**Proteins in the lateral ganglionic eminence of human fetal brain at mid-gestation (FFPE autopsy tissue) (1 to 387 of 774)**

The lateral ganglionic eminence is a transient proliferative swelling of the ventral forebrain. It gives rise mainly to striatal projection neurons and to some olfactory bulb interneurons. Cores were punched from formalin-fixed, paraffin-embedded normal fetal autopsy brains at 14–16 gestational weeks, and the proteins were heat-extracted and measured by label-free mass spectrometry.

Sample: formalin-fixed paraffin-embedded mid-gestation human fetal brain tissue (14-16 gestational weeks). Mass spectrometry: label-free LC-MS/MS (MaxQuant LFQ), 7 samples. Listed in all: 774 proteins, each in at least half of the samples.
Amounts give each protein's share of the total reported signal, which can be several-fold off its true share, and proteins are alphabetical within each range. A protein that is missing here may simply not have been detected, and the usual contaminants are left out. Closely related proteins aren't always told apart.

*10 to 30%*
  H2AC4/H2AC25 Histone H2A type 1-B/E
  H2BC4/H2BC14/H2BC15/… Histone H2B type 1-C/E/F/G/I
  H3-3A Histone H3.3
  H4C1 Histone H4

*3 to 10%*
  ACTG1 Actin, cytoplasmic 2

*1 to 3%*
  ALB Albumin
  TUBA1A/TUBA3D/TUBA3C/… Tubulin alpha-1A chain

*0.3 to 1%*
  CFL1 Cofilin-1
  CKB Creatine kinase B-type
  DPYSL2 Dihydropyrimidinase-related protein 2
  DPYSL3 Dihydropyrimidinase-related protein 3
  H1-4 Histone H1.4
  H1-5 Histone H1.5
  H2AC14/H2AC12/H2AC11/… Histone H2A type 1-J
  HSPA8 Heat shock cognate 71 kDa protein
  MAP1B Microtubule-associated protein 1B
  PPIA Peptidyl-prolyl cis-trans isomerase A
  PRDX2 Peroxiredoxin-2
  STMN1 Stathmin
  TUBB2B Tubulin beta-2B chain
  TUBB4B Tubulin beta-4B chain
  UBA52/RPS27A/UBB/… Ubiquitin-ribosomal protein eL40 fusion protein
  VIM Vimentin

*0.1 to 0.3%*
  ANXA5 Annexin A5
  ATP5F1A ATP synthase F(1) complex subunit alpha, mitochondrial
  CALM3/CALM2/CALM1 Calmodulin-3
  DDAH2 Putative hydrolase DDAH2
  EEF1A1P5/EEF1A1 Putative elongation factor 1-alpha-like 3
  ENO1 Alpha-enolase
  FABP5 Fatty acid-binding protein 5
  FABP7 Fatty acid-binding protein, brain
  FSCN1 Fascin
  GAPDH Glyceraldehyde-3-phosphate dehydrogenase
  GDI1 Rab GDP dissociation inhibitor alpha
  H1-0 Histone H1.0
  H1-10 Histone H1.10
  H1-2 Histone H1.2
  H1-3 Histone H1.3
  H2AZ2/H2AZ1 Histone H2A.V
  H2BC21/H2BC11 Histone H2B type 2-E
  HBA1 Hemoglobin subunit alpha
  HBB Hemoglobin subunit beta
  HBG2 Hemoglobin subunit gamma-2
  HNRNPA2B1 Heterogeneous nuclear ribonucleoproteins A2/B1
  HNRNPK Heterogeneous nuclear ribonucleoprotein K
  HSP90AA1 Heat shock protein HSP 90-alpha
  HSPA1B/HSPA1A Heat shock 70 kDa protein 1B
  PKM Pyruvate kinase PKM
  PTMA Prothymosin alpha
  TTR Transthyretin
  TUBB Tubulin beta chain
  TUBB3 Tubulin beta-3 chain
  YWHAZ 14-3-3 protein zeta/delta

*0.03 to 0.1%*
  AFP Alpha-fetoprotein
  ALDOA Fructose-bisphosphate aldolase A
  ARPC4 Actin-related protein 2/3 complex subunit 4
  ATP5F1B ATP synthase F(1) complex subunit beta, mitochondrial
  CAPZA2 F-actin-capping protein subunit alpha-2
  CCT2 T-complex protein 1 subunit beta
  CCT3 T-complex protein 1 subunit gamma
  CCT4 T-complex protein 1 subunit delta
  CCT8 T-complex protein 1 subunit theta
  CRMP1 Dihydropyrimidinase-related protein 1
  DBN1 Drebrin
  DCX Neuronal migration protein doublecortin
  DDAH1 N(G),N(G)-dimethylarginine dimethylaminohydrolase 1
  DDX39B/DDX39A Spliceosome RNA helicase DDX39B
  DYNC1H1 Cytoplasmic dynein 1 heavy chain 1
  DYNLRB1/DYNLRB2 Dynein light chain roadblock-type 1
  EEF1D Elongation factor 1-delta
  EEF2 Elongation factor 2
  EIF4A2 Eukaryotic initiation factor 4A-II
  ENO2 Gamma-enolase
  ERH Enhancer of rudimentary homolog
  EZR Ezrin
  GDI2 Rab GDP dissociation inhibitor beta
  GNAO1 Guanine nucleotide-binding protein G(o) subunit alpha
  GNB1 Guanine nucleotide-binding protein G(I)/G(S)/G(T) subunit beta-1
  HNRNPA1/HNRNPA1L2 Heterogeneous nuclear ribonucleoprotein A1
  HNRNPC Heterogeneous nuclear ribonucleoproteins C1/C2
  HNRNPD Heterogeneous nuclear ribonucleoprotein D0
  HNRNPH1 Heterogeneous nuclear ribonucleoprotein H
  HNRNPH3 Heterogeneous nuclear ribonucleoprotein H3
  HNRNPR Heterogeneous nuclear ribonucleoprotein R
  HNRNPU Heterogeneous nuclear ribonucleoprotein U
  HP1BP3 Heterochromatin protein 1-binding protein 3
  HSP90AB1 Heat shock protein HSP 90-beta
  HSPA5 Endoplasmic reticulum chaperone BiP
  HSPB1 Heat shock protein beta-1
  HSPE1 10 kDa heat shock protein, mitochondrial
  INA Alpha-internexin
  KPNB1 Importin subunit beta-1
  LDHA L-lactate dehydrogenase A chain
  LDHB L-lactate dehydrogenase B chain
  LMNB1 Lamin-B1
  LRRC47 Leucine-rich repeat-containing protein 47
  MACROH2A1 Core histone macro-H2A.1
  MACROH2A2 Core histone macro-H2A.2
  MAP2 Microtubule-associated protein 2
  MSN Moesin
  NCL Nucleolin
  NES Nestin
  PAFAH1B3 Platelet-activating factor acetylhydrolase IB subunit alpha1
  PARP1 Poly [ADP-ribose] polymerase 1
  PEBP1 Phosphatidylethanolamine-binding protein 1
  PFN1 Profilin-1
  PFN2 Profilin-2
  PGK1 Phosphoglycerate kinase 1
  PGLS 6-phosphogluconolactonase
  PHGDH D-3-phosphoglycerate dehydrogenase
  PRDX1 Peroxiredoxin-1
  PRDX6 Peroxiredoxin-6
  PRF1 Perforin-1
  PTMS Parathymosin
  RAB11B/RAB11A Ras-related protein Rab-11B
  RAB2A/RAB2B Ras-related protein Rab-2A
  RAN GTP-binding nuclear protein Ran
  RBMX/RBMXL1 RNA-binding motif protein, X chromosome
  RPL13 Large ribosomal subunit protein eL13
  RPS16 Small ribosomal subunit protein uS9
  RPS20 Small ribosomal subunit protein uS10
  RPS3 Small ribosomal subunit protein uS3
  RPS7 Small ribosomal subunit protein eS7
  RPSA Small ribosomal subunit protein uS2
  SARNP SAP domain-containing ribonucleoprotein
  SEPTIN11 Septin-11
  SERPINA1 Alpha-1-antitrypsin
  SET/SETSIP Protein SET
  SFPQ Splicing factor, proline- and glutamine-rich
  SNRPD3 Small nuclear ribonucleoprotein Sm D3
  SPTBN1 Spectrin beta chain, non-erythrocytic 1
  SRP14 Signal recognition particle 14 kDa protein
  SRSF1 Serine/arginine-rich splicing factor 1
  SRSF3 Serine/arginine-rich splicing factor 3
  SRSF7 Serine/arginine-rich splicing factor 7
  TBCA Tubulin-specific chaperone A
  TCP1 T-complex protein 1 subunit alpha
  TKT Transketolase
  TMPO Lamina-associated polypeptide 2, isoforms beta/gamma
  TMSB10 Thymosin beta-10
  TMSB15B/TMSB15A Thymosin beta-15B
  TMSB4X Thymosin beta-4
  TPI1 Triosephosphate isomerase
  TPM3 Tropomyosin alpha-3 chain
  UBA1 Ubiquitin-like modifier-activating enzyme 1
  UBE2N/UBE2NL Ubiquitin-conjugating enzyme E2 N
  VCP Transitional endoplasmic reticulum ATPase
  YWHAE 14-3-3 protein epsilon
  YWHAG 14-3-3 protein gamma
  YWHAH 14-3-3 protein eta

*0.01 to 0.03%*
  ACTN4 Alpha-actinin-4
  AGT Angiotensinogen
  ALYREF THO complex subunit 4
  ANP32A Acidic leucine-rich nuclear phosphoprotein 32 family member A
  ANXA6 Annexin A6
  APEX1 DNA repair nuclease/redox regulator APEX1
  ARHGDIA Rho GDP-dissociation inhibitor 1
  ATP1A3 Sodium/potassium-transporting ATPase subunit alpha-3
  BASP1 Brain acid soluble protein 1
  C3 Complement C3
  CAND1 Cullin-associated NEDD8-dissociated protein 1
  CANX Calnexin
  CAPZA1 F-actin-capping protein subunit alpha-1
  CARHSP1 Calcium-regulated heat-stable protein 1
  CCT5 T-complex protein 1 subunit epsilon
  CCT6A T-complex protein 1 subunit zeta
  CDH2 Cadherin-2
  CENPV Centromere protein V
  CIRBP Cold-inducible RNA-binding protein
  CLIC1 Chloride intracellular channel protein 1
  CLTC Clathrin heavy chain 1
  CNDP2 Cytosolic non-specific dipeptidase
  CORO1C Coronin-1C
  CRYM Ketimine reductase mu-crystallin
  CYFIP1 Cytoplasmic FMR1-interacting protein 1
  DBI Acyl-CoA-binding protein
  DCLK1 Serine/threonine-protein kinase DCLK1
  DCTPP1 dCTP pyrophosphatase 1
  DDX17 Probable ATP-dependent RNA helicase DDX17
  DPYSL4 Dihydropyrimidinase-related protein 4
  DPYSL5 Dihydropyrimidinase-related protein 5
  DSTN Destrin
  EEF1G Elongation factor 1-gamma
  ELAVL1 ELAV-like protein 1
  ELAVL2 ELAV-like protein 2
  EXOC3L4 Exocyst complex component 3-like protein 4
  FASN Fatty acid synthase
  FAU Ubiquitin-like FUBI-ribosomal protein eS30 fusion protein
  FLNA Filamin-A
  FUBP1 Far upstream element-binding protein 1
  GANAB Neutral alpha-glucosidase AB
  GLOD4 Glyoxalase domain-containing protein 4
  GMFB Glia maturation factor beta
  GNAS Guanine nucleotide-binding protein G(s) subunit alpha isoforms short
  GNB2 Guanine nucleotide-binding protein G(I)/G(S)/G(T) subunit beta-2
  GOT1 Aspartate aminotransferase, cytoplasmic
  GPC2 Glypican-2
  GSTP1 Glutathione S-transferase P
  HINT1 Adenosine 5'-monophosphoramidase HINT1
  HMGB1/HMGB1P1 High mobility group protein B1
  HMGB2 High mobility group protein B2
  HNRNPA0 Heterogeneous nuclear ribonucleoprotein A0
  HNRNPAB Heterogeneous nuclear ribonucleoprotein A/B
  HNRNPM Heterogeneous nuclear ribonucleoprotein M
  HSD17B10 3-hydroxyacyl-CoA dehydrogenase type-2
  HSP90B1 Endoplasmin
  HSPD1 60 kDa heat shock protein, mitochondrial
  ILF2 Interleukin enhancer-binding factor 2
  IRGQ Immunity-related GTPase family Q protein
  JPT1 Jupiter microtubule associated homolog 1
  KHSRP Far upstream element-binding protein 2
  LMNB2 Lamin-B2
  LRP1 Prolow-density lipoprotein receptor-related protein 1
  LSM3 U6 snRNA-associated Sm-like protein LSm3
  MAP4 Microtubule-associated protein 4
  MAPK1 Mitogen-activated protein kinase 1
  MAPT Microtubule-associated protein tau
  MARCKSL1 MARCKS-related protein
  MATR3 Matrin-3
  MCM3 DNA replication licensing factor MCM3
  MDH1 Malate dehydrogenase, cytoplasmic
  MDH2 Malate dehydrogenase, mitochondrial
  MIF Macrophage migration inhibitory factor
  MYH10 Myosin-10
  MYL12A/MYL12B Myosin regulatory light chain 12A
  MYL6 Myosin light polypeptide 6
  MYO1B Unconventional myosin-Ib
  NACA Nascent polypeptide-associated complex subunit alpha
  NAGK N-acetyl-D-glucosamine kinase
  NAP1L4 Nucleosome assembly protein 1-like 4
  NCAM1 Neural cell adhesion molecule 1
  NCAN Neurocan core protein
  NEDD4L E3 ubiquitin-protein ligase NEDD4-like
  NEDD8 Ubiquitin-like protein NEDD8
  NME2/NME2P1 Nucleoside diphosphate kinase B
  NONO Non-POU domain-containing octamer-binding protein
  NPEPPS Puromycin-sensitive aminopeptidase
  NPM1 Nucleophosmin
  NSFL1C NSFL1 cofactor p47
  PABPC1 Polyadenylate-binding protein 1
  PABPN1/BCL2L2 Polyadenylate-binding protein 2
  PAFAH1B2 Platelet-activating factor acetylhydrolase IB subunit alpha2
  PAICS Bifunctional phosphoribosylaminoimidazole carboxylase/phosphoribosylaminoimidazole succinocarboxamide synthetase
  PARK7 Parkinson disease protein 7
  PCBP1 Poly(rC)-binding protein 1
  PCBP2 Poly(rC)-binding protein 2
  PDCD5 Programmed cell death protein 5
  PDIA3 Protein disulfide-isomerase A3
  PDIA6 Protein disulfide-isomerase A6
  PEA15 Astrocytic phosphoprotein PEA-15
  PFDN1 Prefoldin subunit 1
  PFDN2 Prefoldin subunit 2
  PGAM1/PGAM2 Phosphoglycerate mutase 1
  PGD 6-phosphogluconate dehydrogenase, decarboxylating
  PGRMC1 Membrane-associated progesterone receptor component 1
  PHB1 Prohibitin 1
  PHPT1 14 kDa phosphohistidine phosphatase
  PPA1 Inorganic pyrophosphatase
  PPP2R1A Serine/threonine-protein phosphatase 2A 65 kDa regulatory subunit A alpha isoform
  PRR36 Proline-rich protein 36
  PSIP1 PC4 and SFRS1-interacting protein
  PSMA3 Proteasome subunit alpha type-3
  PSMA4 Proteasome subunit alpha type-4
  PSMA6 Proteasome subunit alpha type-6
  PSMB5 Proteasome subunit beta type-5
  PSMB6 Proteasome subunit beta type-6
  PTBP1 Polypyrimidine tract-binding protein 1
  PTBP2 Polypyrimidine tract-binding protein 2
  PYGB Glycogen phosphorylase, brain form
  RAB1A Ras-related protein Rab-1A
  RAB6A Ras-related protein Rab-6A
  RAB7A Ras-related protein Rab-7a
  RAC3/RAC2 Ras-related C3 botulinum toxin substrate 3
  RACK1 Small ribosomal subunit protein RACK1
  RALY RNA-binding protein Raly
  RBBP4 Histone-binding protein RBBP4
  RBM39 RNA-binding protein 39
  RCC1 Regulator of chromosome condensation
  RCC2 Protein RCC2
  RPL11 Large ribosomal subunit protein uL5
  RPL12 Large ribosomal subunit protein uL11
  RPL18 Large ribosomal subunit protein eL18
  RPL22 Large ribosomal subunit protein eL22
  RPL30 Large ribosomal subunit protein eL30
  RPL31 Large ribosomal subunit protein eL31
  RPL6 Large ribosomal subunit protein eL6
  RPL7 Large ribosomal subunit protein uL30
  RPL7A Large ribosomal subunit protein eL8
  RPL8 Large ribosomal subunit protein uL2
  RPLP0/RPLP0P6 Large ribosomal subunit protein uL10
  RPS10/RPS10P5 Small ribosomal subunit protein eS10
  RPS11 Small ribosomal subunit protein uS17
  RPS13 Small ribosomal subunit protein uS15
  RPS14 Small ribosomal subunit protein uS11
  RPS15A Small ribosomal subunit protein uS8
  RPS18 Small ribosomal subunit protein uS13
  RPS19 Small ribosomal subunit protein eS19
  RPS2 Small ribosomal subunit protein uS5
  RPS28 Small ribosomal subunit protein eS28
  RPS5 Small ribosomal subunit protein uS7
  RPS8 Small ribosomal subunit protein eS8
  RPS9 Small ribosomal subunit protein uS4
  RTN4 Reticulon-4
  RUVBL2 RuvB-like 2
  SARS1 Serine--tRNA ligase, cytoplasmic
  SCRN1 Secernin-1
  SEPTIN2 Septin-2
  SH3BGRL Adapter SH3BGRL
  SH3BGRL3 SH3 domain-binding glutamic acid-rich-like protein 3
  SNRPD1 Small nuclear ribonucleoprotein Sm D1
  SPTAN1 Spectrin alpha chain, non-erythrocytic 1
  SRSF10 Serine/arginine-rich splicing factor 10
  SRSF9 Serine/arginine-rich splicing factor 9
  ST13/ST13P4/ST13P5 Hsc70-interacting protein
  STIP1 Stress-induced-phosphoprotein 1
  STX7 Syntaxin-7
  SUB1 Activated RNA polymerase II transcriptional coactivator p15
  SYNCRIP Heterogeneous nuclear ribonucleoprotein Q
  TALDO1 Transaldolase
  TF Serotransferrin
  TNC Tenascin
  TOP2B DNA topoisomerase 2-beta
  TPM4 Tropomyosin alpha-4 chain
  TUBA1B Tubulin alpha-1B chain
  UBE2V2 Ubiquitin-conjugating enzyme E2 variant 2
  UCHL1 Ubiquitin carboxyl-terminal hydrolase isozyme L1
  UFM1 Ubiquitin-fold modifier 1
  USP5 Ubiquitin carboxyl-terminal hydrolase 5
  VCAN Versican core protein
  VDAC2 Non-selective voltage-gated ion channel VDAC2
  WDR1 WD repeat-containing protein 1
  XRCC6 X-ray repair cross-complementing protein 6
  YWHAQ 14-3-3 protein theta

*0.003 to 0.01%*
  A2M Alpha-2-macroglobulin
  AK1 Adenylate kinase isoenzyme 1
  AKR1A1 Aldo-keto reductase family 1 member A1
  ALDH9A1 4-trimethylaminobutyraldehyde dehydrogenase
  ALDOC Fructose-bisphosphate aldolase C
  ANK2 Ankyrin-2
  AP2B1 AP-2 complex subunit beta
  ATP5PO ATP synthase peripheral stalk subunit OSCP, mitochondrial
  ATP6V1B2 V-type proton ATPase subunit B, brain isoform
  CLIP2 CAP-Gly domain-containing linker protein 2
  CUTA Protein CutA
  DYNC1I2 Cytoplasmic dynein 1 intermediate chain 2
  EIF4H Eukaryotic translation initiation factor 4H
  EIF5A/EIF5A2 Eukaryotic translation initiation factor 5A-1
  ELAVL3 ELAV-like protein 3
  FARSB Phenylalanine--tRNA ligase beta subunit
  GPC1 Glypican-1
  GPI Glucose-6-phosphate isomerase
  HMGB3 High mobility group protein B3
  HNRNPA3 Heterogeneous nuclear ribonucleoprotein A3
  HSPA4 Heat shock 70 kDa protein 4
  HSPA9 Stress-70 protein, mitochondrial
  ILF3 Interleukin enhancer-binding factor 3
  KIF2A Kinesin-like protein KIF2A
  LSM2 U6 snRNA-associated Sm-like protein LSm2
  MAT2B Methionine adenosyltransferase 2 subunit beta
  MTHFD1 C-1-tetrahydrofolate synthase, cytoplasmic
  NUDT3 Diphosphoinositol polyphosphate phosphohydrolase 1
  OLA1 Obg-like ATPase 1
  OXSR1 Serine/threonine-protein kinase OSR1
  PA2G4 Proliferation-associated protein 2G4
  PALM Paralemmin-1
  PGRMC2 Membrane-associated progesterone receptor component 2
  PHB2 Prohibitin-2
  PSMA2 Proteasome subunit alpha type-2
  PSMA5 Proteasome subunit alpha type-5
  RAB14 Ras-related protein Rab-14
  RAB5C Ras-related protein Rab-5C
  RANBP1 Ran-specific GTPase-activating protein
  RDX Radixin
  RPLP1 Large ribosomal subunit protein P1
  RPS3A Small ribosomal subunit protein eS1
  RUVBL1 RuvB-like 1
  SEPTIN3 Neuronal-specific septin-3
  SRM Spermidine synthase
  SRRM2 Serine/arginine repetitive matrix protein 2
  SSRP1 FACT complex subunit SSRP1
  TAGLN3 Transgelin-3
  TOP1 DNA topoisomerase 1
  TRA2A Transformer-2 protein homolog alpha
  TRA2B Transformer-2 protein homolog beta
  TRIM28 Transcription intermediary factor 1-beta
  TXN Thioredoxin
  UBQLN4/UBQLN1 Ubiquilin-4

Histones, including several linker histone H1 variants, dominate the top of the list, fitting a densely packed proliferative tissue. Cytoskeletal proteins of dividing and newly born cells follow, such as stathmin, vimentin and fascin, along with creatine kinase B.